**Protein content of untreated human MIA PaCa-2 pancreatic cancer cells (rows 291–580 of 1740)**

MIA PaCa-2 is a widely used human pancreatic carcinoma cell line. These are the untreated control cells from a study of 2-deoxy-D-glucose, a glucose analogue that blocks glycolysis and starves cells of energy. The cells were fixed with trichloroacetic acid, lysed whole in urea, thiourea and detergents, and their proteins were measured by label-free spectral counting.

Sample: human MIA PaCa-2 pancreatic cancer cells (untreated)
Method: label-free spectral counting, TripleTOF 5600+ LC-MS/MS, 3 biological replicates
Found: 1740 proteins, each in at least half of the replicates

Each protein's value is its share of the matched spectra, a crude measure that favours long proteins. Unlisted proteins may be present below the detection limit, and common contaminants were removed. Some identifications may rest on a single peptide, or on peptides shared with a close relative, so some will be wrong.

| Symbol | Protein id | Abundance (%) |
| --- | --- | --- |
| COTL1 | Q14019 | 0.071 |
| PABPC3 | Q9H361 | 0.071 |
| DLD | P09622 | 0.071 |
| PNP | P00491 | 0.071 |
| UQCRC1 | P31930 | 0.071 |
| PPP1CB | P62140 | 0.071 |
| H2AC1 | Q96QV6 | 0.071 |
| FUS | P35637 | 0.071 |
| HNRNPDL | O14979 | 0.071 |
| MCM6 | Q14566 | 0.07 |
| RPL7A | P62424 | 0.07 |
| TPM3 | P06753 | 0.07 |
| EIF5AL1 | Q6IS14 | 0.07 |
| SEPTIN2 | Q15019 | 0.07 |
| GARS | SYG_HUMAN | 0.07 |
| YARS1 | P54577 | 0.069 |
| EIF2S3 | P41091 | 0.069 |
| OLA1 | Q9NTK5 | 0.069 |
| INA | Q16352 | 0.069 |
| RPS14 | P62263 | 0.069 |
| H2AC21 | Q8IUE6 | 0.068 |
| RPL3 | P39023 | 0.068 |
| MCM3 | P25205 | 0.068 |
| RPL5 | P46777 | 0.068 |
| PRPF19 | Q9UMS4 | 0.068 |
| HSP90AA5P | Q58FG0 | 0.068 |
| PABPC4 | Q13310 | 0.067 |
| EIF4A3 | P38919 | 0.067 |
| CAPZA1 | P52907 | 0.067 |
| COPA | P53621 | 0.067 |
| TMPO | P42166 | 0.066 |
| STOML2 | Q9UJZ1 | 0.066 |
| YBX1 | P67809 | 0.066 |
| CALM1 | CALM_HUMAN | 0.066 |
| MCM2 | P49736 | 0.066 |
| SPTAN1 | Q13813 | 0.066 |
| AIFM1 | O95831 | 0.065 |
| PSME2 | Q9UL46 | 0.064 |
| SF3B3 | Q15393 | 0.064 |
| RPS11 | P62280 | 0.064 |
| CDC42 | P60953 | 0.063 |
| H3-4 | Q16695 | 0.063 |
| ANXA6 | P08133 | 0.062 |
| RPL7 | P18124 | 0.062 |
| GLO1 | Q04760 | 0.062 |
| DNM1L | O00429 | 0.061 |
| NASP | P49321 | 0.061 |
| H3C1 | P68431 | 0.061 |
| RPS12 | P25398 | 0.061 |
| RPL11 | P62913 | 0.061 |
| DDX3X | O00571 | 0.061 |
| ANXA11 | P50995 | 0.061 |
| ETFA | P13804 | 0.061 |
| RPS10 | P46783 | 0.061 |
| APEX1 | P27695 | 0.06 |
| FUBP1 | Q96AE4 | 0.06 |
| GCN1L1 | GCN1L_HUMAN | 0.06 |
| SMS | P52788 | 0.06 |
| RPS5 | P46782 | 0.06 |
| RPL15 | P61313 | 0.06 |
| HPRT1 | P00492 | 0.06 |
| EIF4G1 | Q04637 | 0.06 |
| LRRC59 | Q96AG4 | 0.06 |
| PDCD6IP | Q8WUM4 | 0.06 |
| STRAP | Q9Y3F4 | 0.06 |
| KRT19 | P08727 | 0.059 |
| RPS6 | P62753 | 0.059 |
| PSMA2 | P25787 | 0.058 |
| RPL30 | P62888 | 0.058 |
| SDHA | P31040 | 0.058 |
| LAP3 | P28838 | 0.058 |
| TPM4 | P67936 | 0.058 |
| HARS | SYHC_HUMAN | 0.058 |
| IGF2BP3 | O00425 | 0.057 |
| PUF60 | Q9UHX1 | 0.057 |
| EIF2S1 | P05198 | 0.057 |
| RDX | P35241 | 0.057 |
| FARSB | Q9NSD9 | 0.057 |
| PRPS2 | P11908 | 0.057 |
| SRRM2 | Q9UQ35 | 0.057 |
| RPL23 | P62829 | 0.057 |
| PSMC2 | P35998 | 0.056 |
| RPL18 | Q07020 | 0.056 |
| RPL22 | P35268 | 0.056 |
| TARS1 | P26639 | 0.056 |
| PGK2 | P07205 | 0.056 |
| EIF2S3B | Q2VIR3 | 0.055 |
| PSMC3 | P17980 | 0.055 |
| CD44 | P16070 | 0.055 |
| PSMA5 | P28066 | 0.055 |
| PSMC5 | P62195 | 0.055 |
| UBE2L3 | P68036 | 0.054 |
| PDIA4 | P13667 | 0.054 |
| VPS35 | Q96QK1 | 0.054 |
| PPIB | P23284 | 0.053 |
| HNRNPCL1 | O60812 | 0.053 |
| HNRNPH3 | P31942 | 0.053 |
| ACAT2 | Q9BWD1 | 0.053 |
| RPN2 | P04844 | 0.053 |
| TP53 | P04637 | 0.053 |
| TARDBP | Q13148 | 0.052 |
| NAP1L1 | P55209 | 0.052 |
| TXNRD1 | Q16881 | 0.052 |
| ARF1 | P84077 | 0.052 |
| VDAC3 | Q9Y277 | 0.052 |
| CLTCL1 | P53675 | 0.051 |
| RBMX | P38159 | 0.051 |
| G3BP1 | Q13283 | 0.051 |
| FUBP3 | Q96I24 | 0.051 |
| PRKCSH | P14314 | 0.051 |
| RBBP7 | Q16576 | 0.051 |
| RAB1B | Q9H0U4 | 0.051 |
| SF3B2 | Q13435 | 0.05 |
| PCBP3 | P57721 | 0.05 |
| SNRNP200 | O75643 | 0.05 |
| PYGM | P11217 | 0.05 |
| ATP5PO | P48047 | 0.05 |
| KPNA2 | P52292 | 0.05 |
| ESD | P10768 | 0.05 |
| RCC2 | Q9P258 | 0.05 |
| GNB1 | P62873 | 0.049 |
| RAB1A | P62820 | 0.049 |
| RPL8 | P62917 | 0.049 |
| PGAM2 | P15259 | 0.049 |
| RAB10 | P61026 | 0.049 |
| HDLBP | Q00341 | 0.049 |
| PSMB5 | P28074 | 0.049 |
| ANP32B | Q92688 | 0.048 |
| TXNDC17 | Q9BRA2 | 0.048 |
| GNB2 | P62879 | 0.048 |
| IPO5 | O00410 | 0.048 |
| U2AF2 | P26368 | 0.048 |
| CAPNS1 | P04632 | 0.048 |
| RPL9 | P32969 | 0.048 |
| RPS15A | P62244 | 0.048 |
| PSMD1 | Q99460 | 0.047 |
| PSME1 | Q06323 | 0.047 |
| RANGAP1 | P46060 | 0.047 |
| GSPT1 | P15170 | 0.047 |
| GSN | P06396 | 0.047 |
| GSTO1 | P78417 | 0.047 |
| CACYBP | Q9HB71 | 0.047 |
| H2AZ2 | Q71UI9 | 0.047 |
| SLC25A31 | Q9H0C2 | 0.046 |
| STMN1 | P16949 | 0.046 |
| ANP32A | P39687 | 0.046 |
| PSMC6 | P62333 | 0.046 |
| TBCA | O75347 | 0.046 |
| C1QBP | Q07021 | 0.046 |
| H3-5 | Q6NXT2 | 0.046 |
| KARS1 | Q15046 | 0.046 |
| RPLP1 | P05386 | 0.046 |
| PRPS1 | P60891 | 0.045 |
| SEPTIN9 | Q9UHD8 | 0.045 |
| PSAT1 | Q9Y617 | 0.045 |
| SF3B1 | O75533 | 0.045 |
| TFRC | P02786 | 0.045 |
| TXN | P10599 | 0.045 |
| RPL27A | P46776 | 0.045 |
| EIF3D | O15371 | 0.045 |
| XPO1 | O14980 | 0.045 |
| CAPZB | P47756 | 0.045 |
| ELAVL1 | Q15717 | 0.044 |
| APRT | P07741 | 0.044 |
| KHDRBS1 | Q07666 | 0.044 |
| NANS | Q9NR45 | 0.044 |
| GLRX3 | O76003 | 0.044 |
| SETSIP | P0DME0 | 0.044 |
| PSMD5 | Q16401 | 0.044 |
| PSMA4 | P25789 | 0.044 |
| PFKL | P17858 | 0.044 |
| EIF5A2 | Q9GZV4 | 0.043 |
| LMNB2 | Q03252 | 0.043 |
| RPS19 | P39019 | 0.043 |
| S100A11 | P31949 | 0.043 |
| GLUD2 | P49448 | 0.043 |
| PRDX3 | P30048 | 0.043 |
| RPL10 | P27635 | 0.043 |
| KTN1 | Q86UP2 | 0.043 |
| TPM2 | P07951 | 0.043 |
| GTF2I | P78347 | 0.043 |
| AHSA1 | O95433 | 0.043 |
| PPP2R1B | P30154 | 0.042 |
| LASP1 | Q14847 | 0.042 |
| NQO1 | P15559 | 0.042 |
| PSMB6 | P28072 | 0.042 |
| PYGL | P06737 | 0.042 |
| CAPN1 | P07384 | 0.042 |
| EIF3A | Q14152 | 0.042 |
| ERP29 | P30040 | 0.042 |
| RAB14 | P61106 | 0.042 |
| RPL14 | P50914 | 0.042 |
| MCM5 | P33992 | 0.042 |
| SFN | P31947 | 0.042 |
| ETFB | P38117 | 0.041 |
| PSMC4 | P43686 | 0.041 |
| DNAJB1 | P25685 | 0.041 |
| PTGES3 | Q15185 | 0.041 |
| SRSF3 | P84103 | 0.041 |
| IPO7 | O95373 | 0.041 |
| FBL | P22087 | 0.041 |
| ACADVL | P49748 | 0.041 |
| ETF1 | P62495 | 0.041 |
| MVP | Q14764 | 0.04 |
| SDPR | SDPR_HUMAN | 0.04 |
| CUTA | O60888 | 0.04 |
| DDX3Y | O15523 | 0.04 |
| ST13 | P50502 | 0.04 |
| GOT1 | P17174 | 0.04 |
| ALDH7A1 | P49419 | 0.04 |
| RBBP4 | Q09028 | 0.04 |
| RPS23 | P62266 | 0.04 |
| PSMC1 | P62191 | 0.04 |
| LRRC47 | Q8N1G4 | 0.04 |
| PSMD11 | O00231 | 0.039 |
| RPS25 | P62851 | 0.039 |
| COPG1 | Q9Y678 | 0.039 |
| PARP1 | P09874 | 0.039 |
| PRMT1 | Q99873 | 0.039 |
| NUDC | Q9Y266 | 0.039 |
| CAND1 | Q86VP6 | 0.039 |
| SERBP1 | PAIRB_HUMAN | 0.039 |
| IMMT | Q16891 | 0.039 |
| SSB | P05455 | 0.039 |
| NUTF2 | P61970 | 0.039 |
| PCMT1 | P22061 | 0.038 |
| SLC3A2 | P08195 | 0.038 |
| PYCR1 | P32322 | 0.038 |
| BUB3 | O43684 | 0.038 |
| EIF3F | O00303 | 0.038 |
| ATP5PD | O75947 | 0.038 |
| CCT6B | Q92526 | 0.038 |
| RBM14 | Q96PK6 | 0.038 |
| ARHGDIA | P52565 | 0.038 |
| TPM1 | P09493 | 0.038 |
| PKLR | P30613 | 0.037 |
| RAB5C | P51148 | 0.037 |
| ARF5 | P84085 | 0.037 |
| NCEH1 | Q6PIU2 | 0.037 |
| DCTN2 | Q13561 | 0.037 |
| CBX3 | Q13185 | 0.037 |
| RPL17 | P18621 | 0.037 |
| CKAP4 | Q07065 | 0.037 |
| SRM | P19623 | 0.037 |
| UQCRC2 | P22695 | 0.036 |
| CTSD | P07339 | 0.036 |
| ALDH18A1 | P54886 | 0.036 |
| ALDH9A1 | P49189 | 0.036 |
| FARSA | Q9Y285 | 0.036 |
| NACA | E9PAV3 | 0.036 |
| RPS13 | P62277 | 0.036 |
| CBR3 | O75828 | 0.036 |
| RAB1C | Q92928 | 0.036 |
| MYL12A | P19105 | 0.036 |
| EIF6 | P56537 | 0.036 |
| HSD17B10 | Q99714 | 0.036 |
| DSTN | P60981 | 0.036 |
| USP14 | P54578 | 0.036 |
| SERPINB9 | P50453 | 0.035 |
| NPEPPSL1 | A6NEC2 | 0.035 |
| GSS | P48637 | 0.035 |
| PSMB1 | P20618 | 0.035 |
| GSPT2 | Q8IYD1 | 0.035 |
| AP2B1 | P63010 | 0.035 |
| RPL24 | P83731 | 0.035 |
| RANBP1 | P43487 | 0.035 |
| PSMA3 | P25788 | 0.035 |
| PSMA8 | PSA7L_HUMAN | 0.035 |
| API5 | Q9BZZ5 | 0.034 |
| CCAR2 | Q8N163 | 0.034 |
| CAPN2 | P17655 | 0.034 |
| PSME3 | P61289 | 0.034 |
| RPL27 | P61353 | 0.034 |
| CNN2 | Q99439 | 0.034 |
| ADH5 | P11766 | 0.034 |
| LTA4H | P09960 | 0.034 |
| RAB2A | P61019 | 0.034 |
| DBN1 | Q16643 | 0.034 |
| DDX1 | Q92499 | 0.034 |
| HSDL2 | Q6YN16 | 0.033 |
| RPS18 | P62269 | 0.033 |
| LARS1 | Q9P2J5 | 0.033 |
| CS | O75390 | 0.033 |
| RBMXL1 | Q96E39 | 0.033 |
| ARCN1 | P48444 | 0.033 |
| UBA2 | Q9UBT2 | 0.033 |
| ITGB1 | P05556 | 0.033 |
| HMGB1 | P09429 | 0.033 |
| SF3A1 | Q15459 | 0.032 |
| EIF4H | Q15056 | 0.032 |